NDST3 – Bifunctional heparan sulfate N-deacetylase/N-sulfotransferase 3, Homo sapiens

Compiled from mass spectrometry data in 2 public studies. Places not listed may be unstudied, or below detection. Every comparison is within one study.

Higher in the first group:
* day 3 vs day 0 of neuronal induction, 3D culture, in human ReNcell neural stem cells differentiated into neurons: 1.5x (n=2)
* day 8 vs day 0 of neuronal induction, 3D culture, in human ReNcell neural stem cells differentiated into neurons: 2.7x (n=2)
* day 18 vs day 0 of neuronal induction, 3D culture, in human ReNcell neural stem cells differentiated into neurons: 3.9x (n=2)

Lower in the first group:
* compound T (48 h) vs DMSO, in human NCI-H660 cells: 2.4x (n=3)